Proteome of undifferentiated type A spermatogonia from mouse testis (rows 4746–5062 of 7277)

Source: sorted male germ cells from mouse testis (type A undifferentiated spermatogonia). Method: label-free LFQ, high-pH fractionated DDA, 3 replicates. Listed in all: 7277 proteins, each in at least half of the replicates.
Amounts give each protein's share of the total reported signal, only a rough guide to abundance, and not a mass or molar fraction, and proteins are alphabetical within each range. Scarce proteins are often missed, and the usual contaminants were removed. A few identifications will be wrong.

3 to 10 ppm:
- Abcd1 – ATP-binding cassette sub-family D member 1
- Abhd14b – Putative protein-lysine deacylase ABHD14B
- Acbd5 – Acyl-CoA-binding domain-containing protein 5
- Ada – Adenosine deaminase
- Adck1 – AarF domain-containing protein kinase 1
- Agpat5 – 1-acyl-sn-glycerol-3-phosphate acyltransferase epsilon
- Aifm2 – Ferroptosis suppressor protein 1
- Ak6 – Adenylate kinase isoenzyme 6
- Akt2 – RAC-beta serine/threonine-protein kinase
- Aldh1l1 – Cytosolic 10-formyltetrahydrofolate dehydrogenase
- Alkbh7 – Alpha-ketoglutarate-dependent dioxygenase alkB homolog 7, mitochondrial
- Ammecr1 – Nuclear protein AMMECR1
- Ank2 – Ankyrin-2
- Ap4m1 – AP-4 complex subunit mu-1
- Arfrp1 – ADP-ribosylation factor-related protein 1
- Arhgap12 – Rho GTPase-activating protein 12
- Arhgef17 – Rho guanine nucleotide exchange factor 17
- Arid1b – AT-rich interactive domain-containing protein 1B
- Arl8b – ADP-ribosylation factor-like protein 8B
- Asap2 – Arf-GAP with SH3 domain, ANK repeat and PH domain-containing protein 2
- Atf7ip2 – Activating transcription factor 7-interacting protein 2
- Atg2a – Autophagy-related protein 2 homolog A
- Atl1 – Atlastin-1
- Atp7a – Copper-transporting ATPase 1
- Aup1 – Lipid droplet-regulating VLDL assembly factor AUP1
- B2m – Beta-2-microglobulin
- Bard1 – BRCA1-associated RING domain protein 1
- Birc2 – Baculoviral IAP repeat-containing protein 2
- Bloc1s1 – Biogenesis of lysosome-related organelles complex 1 subunit 1
- Boll – Protein boule-like
- Bphl – Serine hydrolase BPHL
- Brf1 – Transcription factor IIIB 90 kDa subunit
- Brsk2 – Serine/threonine-protein kinase BRSK2
- Btbd1 – BTB/POZ domain-containing protein 1
- Cage1 – Cancer-associated gene 1 protein homolog
- Camk4 – Calcium/calmodulin-dependent protein kinase type IV
- Ccdc174 – Coiled-coil domain-containing protein 174
- Ccdc51 – Mitochondrial potassium channel
- Ccnb2 – G2/mitotic-specific cyclin-B2
- Cd34 – Hematopoietic progenitor cell antigen CD34
- Cdc7 – Cell division cycle 7-related protein kinase
- Cdca3 – Cell division cycle-associated protein 3
- Cdca7 – Cell division cycle-associated protein 7
- Cend1 – Cell cycle exit and neuronal differentiation protein 1
- Cenpu – Centromere protein U
- Cep162 – Centrosomal protein of 162 kDa
- Cep350 – Centrosome-associated protein 350
- Cep78 – Centrosomal protein of 78 kDa
- Cep83 – Centrosomal protein of 83 kDa
- Cggbp1 – CGG triplet repeat-binding protein 1
- Chd6 – Chromodomain-helicase-DNA-binding protein 6
- Ciao2a – Cytosolic iron-sulfur assembly component 2A
- Ckap2l – Cytoskeleton-associated protein 2-like
- Coa3 – Cytochrome c oxidase assembly factor 3 homolog, mitochondrial
- Col16a1 – Collagen alpha-1(XVI) chain
- Col1a1 – Collagen alpha-1(I) chain
- Commd1 – COMM domain-containing protein 1
- Cry2 – Cryptochrome-2
- Ctsf – Cathepsin F
- Ctu1 – Cytoplasmic tRNA 2-thiolation protein 1
- Cul9 – Cullin-9
- Cybc1 – Cytochrome b-245 chaperone 1
- Dcaf17 – DDB1- and CUL4-associated factor 17
- Ddrgk1 – DDRGK domain-containing protein 1
- Ddx28 – Probable ATP-dependent RNA helicase DDX28
- Ddx55 – ATP-dependent RNA helicase DDX55
- Dennd5b – DENN domain-containing protein 5B
- Dennd6a – Protein DENND6A
- Dffa – DNA fragmentation factor subunit alpha
- Dgat1 – Diacylglycerol O-acyltransferase 1
- Dhx32 – Putative pre-mRNA-splicing factor ATP-dependent RNA helicase DHX32
- Dipk2a – Divergent protein kinase domain 2A
- Dnaaf2 – Protein kintoun
- Dpcd – Protein DPCD
- Dph5 – Diphthine methyl ester synthase
- DSCC1 – Sister chromatid cohesion protein DCC1
- Dsp – Desmoplakin
- Dtd2 – D-aminoacyl-tRNA deacylase 2
- Dync2li1 – Cytoplasmic dynein 2 light intermediate chain 1
- Ebp – 3-beta-hydroxysteroid-Delta(8),Delta(7)-isomerase
- Ecd – Protein ecdysoneless homolog
- Echdc1 – Ethylmalonyl-CoA decarboxylase
- Ecsit – Evolutionarily conserved signaling intermediate in Toll pathway, mitochondrial
- Eif4ebp1 – Eukaryotic translation initiation factor 4E-binding protein 1
- Elmo3 – Engulfment and cell motility protein 3
- Elmod2 – ELMO domain-containing protein 2
- Elp5 – Elongator complex protein 5
- Emc10 – ER membrane protein complex subunit 10
- Entpd2 – Ectonucleoside triphosphate diphosphohydrolase 2
- Epdr1 – Mammalian ependymin-related protein 1
- Eri1 – 3'-5' exoribonuclease 1
- Fam114a1 – Protein Noxp20
- Fam210a – Protein FAM210A
- Fam32a – Protein FAM32A
- Fastkd1 – FAST kinase domain-containing protein 1, mitochondrial
- Fastkd2 – FAST kinase domain-containing protein 2, mitochondrial
- Fbh1 – F-box DNA helicase 1
- Fblim1 – Filamin-binding LIM protein 1
- Fbxo9 – F-box only protein 9
- Fdxacb1 – Ferredoxin-fold anticodon-binding domain-containing protein 1 homolog
- Fhip1b – FHF complex subunit HOOK-interacting protein 1B
- Fhip2a – FHF complex subunit HOOK interacting protein 2A
- Foxc2 – Forkhead box protein C2
- Gba1 – Lysosomal acid glucosylceramidase
- Gbp3 – Guanylate-binding protein 3
- Gfer – FAD-linked sulfhydryl oxidase ALR
- Ggact – Gamma-glutamylaminecyclotransferase
- Ggnbp2 – Gametogenetin-binding protein 2
- Glipr2 – Golgi-associated plant pathogenesis-related protein 1
- Gnl3l – Guanine nucleotide-binding protein-like 3-like protein
- Gpatch4 – G patch domain-containing protein 4
- Gstt2 – Glutathione S-transferase theta-2
- Habp2 – Factor VII-activating protease
- Hap1 – Huntingtin-associated protein 1
- Hax1 – HCLS1-associated protein X-1
- Hcls1 – Hematopoietic lineage cell-specific protein
- Hltf – Helicase-like transcription factor
- Homer1 – Homer protein homolog 1
- Ift25 – Intraflagellar transport protein 25 homolog
- Ift27 – Intraflagellar transport protein 27 homolog
- Ift56 – Intraflagellar transport protein 56
- Ift80 – Intraflagellar transport protein 80 homolog
- Inpp5d – Phosphatidylinositol 3,4,5-trisphosphate 5-phosphatase 1
- Itfg1 – T-cell immunomodulatory protein
- Kank3 – KN motif and ankyrin repeat domain-containing protein 3
- Katna1 – Katanin p60 ATPase-containing subunit A1
- Katnal1 – Katanin p60 ATPase-containing subunit A-like 1
- Kif7 – Kinesin-like protein KIF7
- Kifc3 – Kinesin-like protein KIFC3
- Klhdc3 – Kelch domain-containing protein 3
- Kras – GTPase KRas
- Krit1 – Krev interaction trapped protein 1
- Large2 – Xylosyl- and glucuronyltransferase LARGE2
- Lpin3 – Phosphatidate phosphatase LPIN3
- Lrrc41 – Leucine-rich repeat-containing protein 41
- Lrrcc1 – Leucine-rich repeat and coiled-coil domain-containing protein 1
- Lrrfip1 – Leucine-rich repeat flightless-interacting protein 1
- Madd – MAP kinase-activating death domain protein
- Map2k3 – Dual specificity mitogen-activated protein kinase kinase 3
- Map3k3 – Mitogen-activated protein kinase kinase kinase 3
- Map4k3 – Mitogen-activated protein kinase kinase kinase kinase 3
- Mapk8ip3 – C-Jun-amino-terminal kinase-interacting protein 3
- Mapkap1 – Target of rapamycin complex 2 subunit MAPKAP1
- Mapkapk5 – MAP kinase-activated protein kinase 5
- Mars2 – Methionine--tRNA ligase, mitochondrial
- Mau2 – MAU2 chromatid cohesion factor homolog
- Mb21d2 – Nucleotidyltransferase MB21D2
- Mbd1 – Methyl-CpG-binding domain protein 1
- Mbtd1 – MBT domain-containing protein 1
- Med11 – Mediator of RNA polymerase II transcription subunit 11
- Mettl26 – Methyltransferase-like 26
- Mib1 – E3 ubiquitin-protein ligase MIB1
- Mindy4 – Probable ubiquitin carboxyl-terminal hydrolase MINDY-4
- Mis12 – Protein MIS12 homolog
- Mis18a – Protein Mis18-alpha
- Mmgt1 – ER membrane protein complex subunit 5
- Mrpl57 – Large ribosomal subunit protein mL63
- Mrps11 – Small ribosomal subunit protein uS11m
- Mrps12 – Small ribosomal subunit protein uS12m
- Mrps33 – Small ribosomal subunit protein mS33
- Msantd2 – Myb/SANT-like DNA-binding domain-containing protein 2
- Mterf4 – Transcription termination factor 4, mitochondrial
- Mtnd5 – NADH-ubiquinone oxidoreductase chain 5
- Mtss1 – Protein MTSS 1
- Mttp – Microsomal triglyceride transfer protein large subunit
- Nacc1 – Nucleus accumbens-associated protein 1
- Nanp – N-acylneuraminate-9-phosphatase
- Nat9 – Alpha/beta-tubulin-N-acetyltransferase 9
- Ndufb7 – NADH dehydrogenase [ubiquinone] 1 beta subcomplex subunit 7
- Neil2 – Endonuclease 8-like 2
- Nek3 – Serine/threonine-protein kinase Nek3
- Nek4 – Serine/threonine-protein kinase Nek4
- Nfia – Nuclear factor 1 A-type
- Nhej1 – Non-homologous end-joining factor 1
- Nkap – NF-kappa-B-activating protein
- Nkiras2 – NF-kappa-B inhibitor-interacting Ras-like protein 2
- Nol12 – Nucleolar protein 12
- Nsun4 – 5-cytosine rRNA methyltransferase NSUN4
- Nup42 – Nucleoporin NUP42
- Obi1 – ORC ubiquitin ligase 1
- Orc6 – Origin recognition complex subunit 6
- Osbpl2 – Oxysterol-binding protein-related protein 2
- Otud7b – OTU domain-containing protein 7B
- Oxsm – 3-oxoacyl-[acyl-carrier-protein] synthase, mitochondrial
- Palld – Palladin
- Pbx2 – Pre-B-cell leukemia transcription factor 2
- Pcbp3 – Poly(rC)-binding protein 3
- Pdgfra – Platelet-derived growth factor receptor alpha
- Pgm2 – Phosphopentomutase
- Phc1 – Polyhomeotic-like protein 1
- Phf6 – PHD finger protein 6
- Plekho2 – Pleckstrin homology domain-containing family O member 2
- Poglut2 – Protein O-glucosyltransferase 2
- Pole2 – DNA polymerase epsilon subunit 2
- Prkacb – cAMP-dependent protein kinase catalytic subunit beta
- Prkar2a – cAMP-dependent protein kinase type II-alpha regulatory subunit
- Psma8 – Proteasome subunit alpha type-8
- Psmg4 – Proteasome assembly chaperone 4
- Pten – Phosphatidylinositol 3,4,5-trisphosphate 3-phosphatase and dual-specificity protein phosphatase PTEN
- Pter – N-acetyltaurine hydrolase
- Ptgis – Prostacyclin synthase
- Ptpdc1 – Protein tyrosine phosphatase domain-containing protein 1
- Ptpn9 – Tyrosine-protein phosphatase non-receptor type 9
- Q8C5K5 – Uncharacterized protein CXorf38 homolog
- Q9CYI0 – Protein Njmu-R1
- Rab12 – Ras-related protein Rab-12
- Rab31 – Ras-related protein Rab-31
- Rab34 – Ras-related protein Rab-34
- Rab6b – Ras-related protein Rab-6B
- Rabac1 – Prenylated Rab acceptor protein 1
- Rbis – Ribosomal biogenesis factor
- Rbl1 – Retinoblastoma-like protein 1
- Rbms2 – RNA-binding motif, single-stranded-interacting protein 2
- Rbmx – RNA-binding motif protein, X chromosome
- Rbpms2 – RNA-binding protein with multiple splicing 2
- Reps2 – RalBP1-associated Eps domain-containing protein 2
- Rhox13 – Homeobox protein Rhox13
- Ripk1 – Receptor-interacting serine/threonine-protein kinase 1
- Rmi2 – RecQ-mediated genome instability protein 2
- Rnf220 – E3 ubiquitin-protein ligase Rnf220
- Rnf34 – E3 ubiquitin-protein ligase RNF34
- Rpusd4 – Pseudouridylate synthase RPUSD4, mitochondrial
- Rsbn1 – Lysine-specific demethylase 9
- Rsc1a1 – Regulatory solute carrier protein family 1 member 1
- Rtel1 – Regulator of telomere elongation helicase 1
- Rtf2 – Replication termination factor 2
- Rufy1 – RUN and FYVE domain-containing protein 1
- Scai – Protein SCAI
- Scrn3 – Secernin-3
- Sdcbp2 – Syntenin-2
- Selenos – Selenoprotein S
- Senp7 – Sentrin-specific protease 7
- Senp8 – Sentrin-specific protease 8
- Sh3bp5l – SH3 domain-binding protein 5-like
- Sh3pxd2a – SH3 and PX domain-containing protein 2A
- Shtn1 – Shootin-1
- Siae – Sialate O-acetylesterase
- Skt – Sickle tail protein
- Slc12a4 – Solute carrier family 12 member 4
- Slc30a7 – Zinc transporter 7
- Snapc4 – snRNA-activating protein complex subunit 4
- Snf8 – Vacuolar-sorting protein SNF8
- Snx17 – Sorting nexin-17
- Sohlh2 – Spermatogenesis- and oogenesis-specific basic helix-loop-helix-containing protein 2
- Spag5 – Sperm-associated antigen 5
- Specc1 – Cytospin-B
- Sphk1 – Sphingosine kinase 1
- Spindoc – Spindlin interactor and repressor of chromatin-binding protein
- Spryd4 – SPRY domain-containing protein 4
- Stk25 – Serine/threonine-protein kinase 25
- Stk33 – Serine/threonine-protein kinase 33
- Stx16 – Syntaxin-16
- Stx18 – Syntaxin-18
- Stxbp5 – Syntaxin-binding protein 5
- Supt7l – STAGA complex 65 subunit gamma
- Taf12 – Transcription initiation factor TFIID subunit 12
- Taf8 – Transcription initiation factor TFIID subunit 8
- Taf9b – Transcription initiation factor TFIID subunit 9B
- Taok3 – Serine/threonine-protein kinase TAO3
- Tars3 – Threonine--tRNA ligase 2, cytoplasmic
- Tbc1d20 – TBC1 domain family member 20
- Ten1 – CST complex subunit TEN1
- Tfeb – Transcription factor EB
- Thap12 – 52 kDa repressor of the inhibitor of the protein kinase
- Them4 – Acyl-coenzyme A thioesterase THEM4
- Thtpa – Thiamine-triphosphatase
- Tm9sf1 – Transmembrane 9 superfamily member 1
- Tmed1 – Transmembrane emp24 domain-containing protein 1
- Tmem135 – Transmembrane protein 135
- Tmem165 – Putative divalent cation/proton antiporter TMEM165
- Tmod2 – Tropomodulin-2
- Tomm5 – Mitochondrial import receptor subunit TOM5 homolog
- Tomm6 – Mitochondrial import receptor subunit TOM6 homolog
- Tpd52l1 – Tumor protein D53
- Tpp1 – Tripeptidyl-peptidase 1
- Tprkb – EKC/KEOPS complex subunit Tprkb
- Trappc2l – Trafficking protein particle complex subunit 2-like protein
- Trim21 – E3 ubiquitin-protein ligase TRIM21
- Trio – Triple functional domain protein
- Trpm7 – Transient receptor potential cation channel subfamily M member 7
- Ttc9c – Tetratricopeptide repeat protein 9C
- Ube2g2 – Ubiquitin-conjugating enzyme E2 G2
- Ube2j1 – Ubiquitin-conjugating enzyme E2 J1
- Ube2q2 – Ubiquitin-conjugating enzyme E2 Q2
- Ube2t – Ubiquitin-conjugating enzyme E2 T
- Ubp1 – Upstream-binding protein 1
- Uhrf2 – E3 ubiquitin-protein ligase UHRF2
- Uqcc1 – Ubiquinol-cytochrome c reductase complex assembly factor 1
- Uros – Uroporphyrinogen-III synthase
- Ush1c – Harmonin
- Usp1 – Ubiquitin carboxyl-terminal hydrolase 1
- Usp37 – Ubiquitin carboxyl-terminal hydrolase 37
- Uvrag – UV radiation resistance-associated protein
- Vma21 – Vacuolar ATPase assembly integral membrane protein Vma21
- Vps26c – Vacuolar protein sorting-associated protein 26C
- Vps72 – Vacuolar protein sorting-associated protein 72 homolog
- Vrk2 – Serine/threonine-protein kinase VRK2
- Vwa3a – von Willebrand factor A domain-containing protein 3A
- Washc3 – WASH complex subunit 3
- Wbp4 – WW domain-binding protein 4
- Wdr13 – WD repeat-containing protein 13
- Wdr41 – WD repeat-containing protein 41
- Wdsub1 – WD repeat, SAM and U-box domain-containing protein 1
- Wipf3 – WAS/WASL-interacting protein family member 3
- Ypel5 – Protein yippee-like 5
- Ythdf3 – YTH domain-containing family protein 3
- Zc3h10 – Zinc finger CCCH domain-containing protein 10
- Zc3h8 – Zinc finger CCCH domain-containing protein 8
- Zdhhc21 – Palmitoyltransferase ZDHHC21
- Zer1 – Protein zer-1 homolog
- Zfhx3 – Zinc finger homeobox protein 3
- Zfyve1 – Zinc finger FYVE domain-containing protein 1
- Zmiz2 – Zinc finger MIZ domain-containing protein 2
- Znf143 – Zinc finger protein 143
- Znf346 – Zinc finger protein 346
- Znf706 – Zinc finger protein 706
- Zswim3 – Zinc finger SWIM domain-containing protein 3